**Mus musculus TAFA1 Chemokine-like protein TAFA-1**

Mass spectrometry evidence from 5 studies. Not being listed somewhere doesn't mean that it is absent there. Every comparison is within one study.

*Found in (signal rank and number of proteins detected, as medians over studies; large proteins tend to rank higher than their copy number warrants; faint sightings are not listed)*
• cerebrospinal fluid; rank 980 of 2100 (2 studies, 870 to 1100)
• hippocampus; rank 4100 of 6900 (2 studies, 3100 to 5100)
• cerebral cortex; rank 4900 of 8600 (1 study)